W06B11.2 – PUM-HD domain-containing protein, Caenorhabditis elegans

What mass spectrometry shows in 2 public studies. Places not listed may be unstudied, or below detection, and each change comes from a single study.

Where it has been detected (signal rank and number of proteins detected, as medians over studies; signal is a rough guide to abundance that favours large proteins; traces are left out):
L4 larva: #2000 of 6000 (1 study)
whole body: #2500 of 5800 (2 studies, 1400 to 3600)

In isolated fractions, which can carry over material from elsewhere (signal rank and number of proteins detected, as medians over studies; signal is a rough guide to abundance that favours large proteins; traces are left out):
L4 larva, mitochondria: #1700 of 5900 (1 study)